## MAVS – mitochondrial antiviral signaling protein in Equus caballus

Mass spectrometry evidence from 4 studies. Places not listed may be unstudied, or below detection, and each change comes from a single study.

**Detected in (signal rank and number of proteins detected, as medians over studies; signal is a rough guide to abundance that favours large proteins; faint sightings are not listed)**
* right ventricle — rank 1400 of 4600 (1 study)
* left ventricle — rank 1300 of 3600 (2 studies, 1000 to 1500)
* right atrium — rank 1800 of 3900 (2 studies)
* left atrium — rank 1800 of 3100 (3 studies, 1200 to 2000)
* superficial digital flexor tendon — rank 3100 of 4600 (1 study)